Caenorhabditis elegans DNA primase large subunit (pri-2)

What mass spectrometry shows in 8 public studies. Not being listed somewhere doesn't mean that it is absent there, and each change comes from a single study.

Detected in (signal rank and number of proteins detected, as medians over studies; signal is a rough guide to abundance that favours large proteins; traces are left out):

- embryo	#980 of 1900 (1 study)
- whole animal	#2500 of 6000 (1 study)
- whole body	#3400 of 5300 (3 studies, 2700 to 3600)
- whole organism	#3700 of 5300 (1 study)

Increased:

- insoluble protein aggregates from Caenorhabditis elegans | day 6 vs day 0, wild type | 2× (n=3)

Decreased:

- whole L1 larvae of Caenorhabditis elegans (wild type N2) | UV-B (60 mJ/cm2, 6 h) vs mock treatment | 2.1× (n=5)
- whole L1 larvae of Caenorhabditis elegans lin-52(n771) mutants | UV-B (60 mJ/cm2, 6 h) vs mock treatment | 1.7× (n=5)